== Mus musculus Arginyl-tRNA--protein transferase 1 (Ate1) [Q9Z2A5] ==

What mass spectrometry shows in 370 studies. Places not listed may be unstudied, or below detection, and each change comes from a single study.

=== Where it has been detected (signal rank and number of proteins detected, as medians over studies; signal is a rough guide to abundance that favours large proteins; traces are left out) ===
- ovary  #910 of 5900 (1 study)
- mast cells  #1100 of 6600 (1 study)
- cortical astrocytes  #1400 of 6500 (1 study)
- NSC-34 cells  #1500 of 6300 (1 study)
- reticulocytes  #980 of 2500 (1 study)
- bone marrow inflammatory monocytes  #1600 of 6700 (1 study)
- blood myeloid cells  #1700 of 6000 (1 study)
- neural retina  #1800 of 6200 (2 studies, 1600 to 1900)
- glomeruli  #2400 of 9700 (1 study)
- retina  #1600 of 4500 (10 studies, middle half 1300 to 1900)
- Hepa 1-6 cells  #2000 of 6100 (2 studies, 1100 to 2800)
- gastrocnemius muscle  #1600 of 4100 (3 studies, 1600 to 2600)
- MH22a cells  #2100 of 6300 (1 study)
- mesangial cells  #1600 of 3500 (1 study)
- diaphragm  #2100 of 6100 (1 study)
- midbrain  #1900 of 5100 (1 study)
- glomerulus  #2100 of 6100 (3 studies, 1600 to 3000)
- gonadal adipose tissue  #2200 of 6400 (1 study)
- cortical neurons (Mus musculus with West Nile virus)  #2000 of 4800 (1 study)
- AML12 cells  #2100 of 5600 (2 studies, 1200 to 3000)
- N9 microglia  #2300 of 6300 (1 study)
- large intestine  #2400 of 7300 (1 study)
- round spermatids  #2300 of 6100 (2 studies, 2100 to 2400)
- bone marrow pro/pre-B cells  #1900 of 4200 (1 study)
- MIN6 cells  #2200 of 5600 (2 studies, 1900 to 2500)
- pericytes  #2100 of 5000 (1 study)
- quadriceps muscle  #2000 of 4700 (2 studies, 1300 to 2700)
- thalamus  #2800 of 8800 (1 study)
- cancer-associated fibroblasts  #2200 of 5500 (1 study)
- subcutaneous adipose tissue  #2800 of 8700 (1 study)
- B16-F10 cells  #2600 of 7400 (1 study)
- cortical neurons  #2400 of 6200 (4 studies, 1500 to 3600)
- visceral adipose tissue  #2900 of 8700 (1 study)
- thoracic aorta  #2700 of 7900 (1 study)
- naive CD4+ T cells  #1800 of 3500 (2 studies, 1700 to 1900)
- head  #2400 of 5800 (1 study)
- lung neutrophils  #2000 of 4000 (2 studies)
- striatum  #2800 of 7800 (3 studies, 2100 to 4600)
- pancreatic islets  #2700 of 7200 (4 studies, 2400 to 3200)
- hypothalamus  #2600 of 6700 (4 studies, 1500 to 3600)
- glomerular endothelial cells  #2000 of 4000 (1 study)
- natural killer cells  #2200 of 4600 (1 study)
- podocytes  #2400 of 5500 (2 studies, 2300 to 2500)
- brain endothelial cells  #2600 of 6400 (2 studies)
- embryo  #2500 of 5700 (1 study)
- peritoneal macrophages  #2700 of 6800 (1 study)
- cerebellum  #2700 of 6500 (4 studies, 2500 to 3000)
- Hoxb8-derived macrophages  #2400 of 5100 (2 studies, 2200 to 2600)
- liver sinusoidal endothelial cells  #2700 of 6500 (1 study)
- kidney glomerulus  #3100 of 8800 (1 study)
- cecum  #2200 of 4200 (1 study)
- IMG microglial cells  #3000 of 7700 (2 studies, 2500 to 3500)
- spermatocytes  #2900 of 7000 (1 study)
- heart left ventricle  #2400 of 5000 (3 studies, 1800 to 2600)
- C2C12 cells  #2900 of 7200 (1 study)
- bone marrow neutrophils  #2200 of 3800 (2 studies, 2100 to 2300)
- skeletal muscle  #2200 of 3700 (5 studies, 1200 to 3300)
- B cells  #2900 of 6800 (2 studies, 2400 to 3500)
- bone marrow monocytes  #2300 of 4100 (1 study)
- induced regulatory T cells  #2200 of 3800 (1 study)
- aorta  #2400 of 4600 (2 studies, 2000 to 2900)
- testis  #3100 of 7200 (5 studies, 2700 to 5400)
- CD8+ T cells  #3000 of 6800 (10 studies, middle half 2900 to 4300)
- brain  #2800 of 6100 (25 studies, middle half 2500 to 3200)
- B16 cells  #2700 of 5600 (1 study)
- Th2 cells  #3100 of 7200 (2 studies, 3100 to 3200)
- heart  #2500 of 4700 (12 studies, middle half 2000 to 3100)
- cerebral cortex  #3000 of 6800 (7 studies, 2100 to 3700)
- calvarial osteoblasts  #2600 of 4800 (1 study)
- soleus muscle  #2600 of 4900 (4 studies, 1900 to 3200)
- cultured microglia  #3100 of 7000 (1 study)
- hippocampal neurons  #3200 of 7300 (2 studies, 2600 to 3800)
- immortalized bone marrow-derived macrophages  #2700 of 5400 (2 studies, 2400 to 3000)
- neural progenitor cells  #2500 of 4600 (2 studies, 1300 to 3800)
- CGR8 cells  #2900 of 6000 (1 study)
- prefrontal cortex  #2900 of 6200 (3 studies, 2500 to 3600)
- spinal cord macrophages  #3400 of 8400 (1 study)
- neuroblastoma tumor  #3400 of 8200 (2 studies, 2500 to 4400)
- Hoxb8-derived neutrophils  #2400 of 3900 (1 study)
- epididymal white adipose tissue  #3000 of 6200 (3 studies, 2900 to 3200)
- bone marrow-derived macrophages  #3000 of 6300 (5 studies, 2800 to 4000)
- lung fibroblasts  #3200 of 7100 (1 study)
- bone marrow  #3300 of 7600 (2 studies, 2200 to 4400)
- blood progenitor cells  #3500 of 8300 (1 study)
- subcutaneous white adipose tissue  #3000 of 6100 (3 studies, 2700 to 3000)
- pancreatic epithelial cells  #2800 of 5400 (1 study)
- spermatogonia  #3300 of 7300 (1 study)
- peritoneal exudate cells  #2700 of 4700 (1 study)
- left atrium  #2800 of 5300 (2 studies, 2800 to 2900)
- neural stem cells  #3200 of 6500 (2 studies, 1600 to 4700)
- kidney medullary cells  #2600 of 4200 (1 study)
- liver endothelial cells  #2500 of 4100 (1 study)
- right atrium  #3000 of 5500 (2 studies, 2900 to 3000)
- nucleus accumbens  #2900 of 5400 (1 study)
- cardiac outflow tract  #3200 of 6200 (1 study)
- AML cells  #3000 of 5600 (1 study)
- muscle stem cells  #3100 of 5900 (2 studies, 2900 to 3200)
- cultured hippocampal neurons  #2700 of 4400 (1 study)
- leukemia stem cells  #3100 of 6100 (2 studies, 1400 to 4900)
- activated B cells  #3600 of 7800 (2 studies, 3100 to 4000)
- hippocampus  #2800 of 4900 (22 studies, middle half 2200 to 3100)
- spleen  #3500 of 7500 (9 studies, middle half 2400 to 3900)
- MutuDC cells  #3200 of 6400 (1 study)
- Ba/F3 cells  #3100 of 5700 (1 study)
- primary neurons  #3900 of 9200 (1 study)
- liver  #3000 of 5500 (39 studies, middle half 2600 to 3500)
- fibroblasts  #3600 of 7900 (1 study)
- embryo head  #3500 of 7400 (1 study)
- right ventricle  #2900 of 4900 (3 studies, 2700 to 2900)
- colon epithelial cells  #3500 of 7300 (2 studies, 3300 to 3700)
- RAW264.7 cells  #3000 of 5300 (3 studies, 2900 to 3100)
- stomach  #3600 of 7700 (3 studies, 2900 to 4400)
- microglia  #3300 of 6500 (6 studies, 330 to 6100)
- muscle  #2400 of 3500 (1 study)
- retinal progenitor cells  #2800 of 4700 (1 study)
- spinal cord  #3000 of 5400 (2 studies, 2400 to 3700)
- dorsal root ganglion  #3900 of 8800 (2 studies, 3300 to 4500)
- NIH-3T3 cells  #3200 of 5800 (2 studies, 3000 to 3400)
- embryonic cerebral cortex  #3100 of 5300 (1 study)
- embryonic fibroblasts  #3400 of 6800 (14 studies, middle half 2600 to 4200)
- brown adipose tissue  #3100 of 5400 (4 studies, 2500 to 3500)
- circle of Willis  #2700 of 4000 (1 study)
- left ventricle  #2900 of 4900 (4 studies, 2700 to 3600)
- naive CD8+ T cells  #2900 of 4700 (2 studies, 2400 to 3400)
- ML-1 cells  #3500 of 7000 (1 study)
- CD4+ T cells  #3600 of 7100 (6 studies, 940 to 4100)
- lung  #3400 of 6500 (12 studies, middle half 2500 to 3700)
- spleen B cells  #3300 of 5900 (2 studies, 3100 to 3500)
- marginal zone B cells  #3000 of 4900 (1 study)
- kidney tubules  #3400 of 6100 (2 studies, 2600 to 4100)
- Pfa1 cells  #2800 of 4100 (1 study)
- mini-oocytes  #3400 of 6000 (1 study)
- splenic marginal zone B cells  #3000 of 4900 (1 study)
- tenocytes  #3400 of 6200 (1 study)
- kidney  #3300 of 5900 (16 studies, middle half 3100 to 3700)
- bEnd.3 cells  #3200 of 5300 (2 studies, 2900 to 3400)
- hematopoietic progenitor cells  #3500 of 6600 (1 study)
- pancreas  #3700 of 7400 (2 studies, 3600 to 3900)
- Hoxb8 progenitor cells  #3000 of 4800 (1 study)
- lineage-negative bone marrow cells  #2800 of 4000 (1 study)
- embryonic stem cells  #3300 of 5500 (14 studies, middle half 2600 to 3800)
- preCFU-E bone marrow progenitors  #2900 of 4400 (1 study)
- sciatic nerve  #3700 of 7000 (3 studies, 3700 to 3800)
- preMegE bone marrow progenitors  #2900 of 4200 (1 study)
- small intestine  #3500 of 6000 (2 studies, 2300 to 4600)
- lymph node T cells  #3800 of 7000 (1 study)
- lung tumor  #3200 of 5000 (2 studies, 2600 to 3800)
- T cells  #3700 of 6800 (2 studies, 2900 to 4600)
- gastruloids  #3300 of 5000 (1 study)
- Paneth cells (Mus musculus with Salmonella enterica)  #3100 of 4600 (1 study)
- gonadal white adipocytes  #4000 of 7600 (1 study)
- small cell lung cancer cells  #3500 of 5700 (1 study)
- spinal cord neural stem cells  #3400 of 5400 (1 study)
- thymus  #4200 of 7900 (2 studies, 3600 to 4800)
- Neuro-2a cells  #4000 of 7200 (2 studies, 3600 to 4400)
- intestine  #3700 of 6200 (2 studies, 2500 to 5000)
- LLC cells  #3500 of 5500 (1 study)
- BV-2 cells  #3800 of 6200 (3 studies, 3300 to 4000)
- preosteoclasts  #3600 of 5600 (1 study)
- Th17 cells  #3900 of 6000 (1 study)
- posterior presomitic mesoderm  #4300 of 7400 (1 study)
- cytotoxic T cells  #4100 of 6700 (4 studies, 3200 to 4500)
- primary myoblasts  #3900 of 6000 (1 study)
- mIMCD3 cells  #3800 of 5500 (1 study)
- colon  #4800 of 8800 (3 studies, 3000 to 5500)
- anterior presomitic mesoderm  #4500 of 7500 (1 study)
- J774A.1 cells  #4000 of 5900 (1 study)
- E0771 cells  #4000 of 6000 (1 study)
- splenic red pulp macrophages  #4300 of 6400 (1 study)
- spinal cord stem cell cultures  #4700 of 7700 (1 study)
- pluripotent stem cells  #4500 of 7000 (1 study)
- γδT17 cells  #4200 of 6100 (1 study)
- forebrain  #4800 of 7600 (1 study)
- somites  #4800 of 7500 (1 study)
- mammary xenograft tumor (Homo sapiens with Mus musculus)  #5700 of 8100 (1 study)

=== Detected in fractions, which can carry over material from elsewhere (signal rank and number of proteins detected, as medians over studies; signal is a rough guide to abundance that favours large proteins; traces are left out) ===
- hippocampus, cytosol  #1500 of 7800 (1 study)
- cerebral cortex, cytosol  #1800 of 8200 (1 study)

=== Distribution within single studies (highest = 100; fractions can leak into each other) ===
- mesangial cells 100, glomerular endothelial cells 70, podocytes 48
- skeletal muscle 100, heart 77, brain 74, gonadal adipose tissue 72, down to liver 46
- fractions of neural stem cells: cytosol 100, whole 50, nucleus 7

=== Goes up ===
- Myc knockout vs control — splenic follicular B cells from mice, sorted and activated in culture with anti-IgM and IL-4 for 24 h — 1.8-fold (n=3)
- epiblast-like stem cells (72 h) vs 2iL ground state — mouse E14Tg2a embryonic stem cells — 1.7-fold (n=3)
- heterozygous Chchd10 mutant knock-in vs wild type — heart tissue of mice — 1.3-fold (n=4)
- day 4 neutrophils vs day 0 progenitors, control cells — neutrophils differentiated from mouse Hoxb8 cells for 4 days vs mouse Hoxb8 cell-derived progenitors, before differentiation — 1.6-fold (n=3)
- unilateral ureteral obstruction vs sham operation — kidney of adult mice — 2.6-fold (n=5)

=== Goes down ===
- activated vs naive — primary B cells from mouse lymph nodes — 1.7-fold (n=3)
- anti-IgM (40 h) vs naive — B cells purified from lymph nodes of adult C57BL/6 mice — 1.7-fold (n=3)
- anti-IgM + anti-CD40 (40 h) vs naive — B cells purified from lymph nodes of adult C57BL/6 mice — 2.1-fold (n=3)
- anti-IgM + anti-CD40 + IL-4 (40 h) vs naive — B cells purified from lymph nodes of adult C57BL/6 mice — 1.8-fold (n=3)
- anti-IgM + IL-4 (40 h) vs naive — B cells purified from lymph nodes of adult C57BL/6 mice — 1.6-fold (n=3)
- CD3/CD28 activation for 24 h vs non-stimulated, empty vector — primary CD4+ T cells from mice transduced with an empty vector — 1.5-fold (n=4)
- DSS colitis day 80 vs healthy — decellularized extracellular matrix of colon from mice — 2.9-fold (n=5)
- wild-type C. rodentium-attached cells (6 dpi) vs uninfected — EpCAM+ colonic epithelial cells sorted from distal colon of C57BL/6 mice — 1.6-fold (n=3)
- CRM12 C. rodentium-attached cells (6 dpi) vs uninfected — EpCAM+ colonic epithelial cells sorted from distal colon of C57BL/6 mice — 1.9-fold (n=3)
- CYLD-deficient vs wild-type, day 3 of reprogramming — mouse embryonic fibroblasts and early iPSC colonies during reprogramming with Yamanaka factors — 1.8-fold (n=3)
- CYLD-deficient vs wild-type, day 4 of reprogramming — mouse embryonic fibroblasts and early iPSC colonies during reprogramming with Yamanaka factors — 2.1-fold (n=3)
- 120 h vs 0 h — mouse embryonic stem cell-derived gastruloids — 1.6-fold (n=3)
- 72 h vs 0 h — mouse embryonic stem cell-derived gastruloids — 1.6-fold (n=3)
- HPRT1 DsiRNA lipid nanoparticles vs no lipid nanoparticles, LDLR knockout — liver of mice — 1.7-fold (n=3)
- Ube2h conditional knockout (Vav1-Cre) vs wild type — sorted blood reticulocytes of mice — 1.5-fold (n=3)
- NHWD870 (4 mg/kg, 3 weeks) vs untreated — testis of six-week-old male C57 mice — 1.3-fold (n=3)

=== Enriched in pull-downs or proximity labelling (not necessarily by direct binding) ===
- GFP-liprin-α1 pull-down vs GFP alone, basal glucose — anti-GFP pull-downs from mouse MIN6 cells expressing GFP-liprin-α1 vs anti-GFP pull-downs from mouse MIN6 cells expressing GFP — quantified only in Liprin basal (n=3)
- R4 peptide pull-down vs N4 control peptide pull-down — pull-downs with biotinylated peptides from sciatic nerve axoplasm of mice — quantified only in R4 peptide (n=3)
- Anxa1-Cre APEX2 pull-down vs Cre-negative control, Lrrk2 G2019S vehicle — streptavidin pull-downs of APEX2-biotinylated proteins from the striatum of adult mice with Anxa1-Cre-targeted dopamine axons — quantified only in G2019S vehicle (n=3)

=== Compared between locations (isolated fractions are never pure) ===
- kidney vs brain — Mus musculus — 1.4-fold lower (n=2)
- kidney vs liver, ZT4 — Mus musculus nuclear extract — 1.9-fold lower (n=3)
- liver vs brain — Mus musculus — 1.5-fold lower (n=2)
- nucleus vs whole cell input — mouse neural stem cells — 7.6-fold lower (n=4)
- nucleus vs cytosol — mouse neural stem cells — 16-fold lower (n=4)

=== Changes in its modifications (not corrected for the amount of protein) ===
- S149 phosphorylation (Q9Z2A5): TrkC D240A;D242A knock-in vs wild type — cortex of 4-6 week-old mice — 1.3-fold higher (n=4)
- S166 phosphorylation (Q9Z2A5): 450 mOsm/l medium vs 350 mOsm/l control, both at 37 °C — quiescent primary lung fibroblasts from mice, grown to confluence in culture — 1.4-fold lower (n=2)
- S166 phosphorylation (Q9Z2A5): 32 °C vs 37 °C, both in 350 mOsm/l medium — quiescent primary lung fibroblasts from mice, grown to confluence in culture — 1.6-fold lower (n=2)
- S174 phosphorylation (Q9Z2A5): high KCl (56 mM, 5 min) vs low KCl (5.6 mM, 5 min) — cultured hippocampal neurons from mouse embryos (DIV21) — 1.9-fold higher (n=4)